Title: HDLBP Uncharacterized protein, Cavia porcellus

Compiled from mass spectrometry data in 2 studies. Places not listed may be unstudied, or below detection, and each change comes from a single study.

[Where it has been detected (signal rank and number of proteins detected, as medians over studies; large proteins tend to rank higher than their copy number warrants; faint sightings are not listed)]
- sclera	#42 of 6100 (1 study)
- choroid	#87 of 6700 (1 study)
- retina	#300 of 6600 (1 study)
- cochlea	#680 of 1300 (1 study)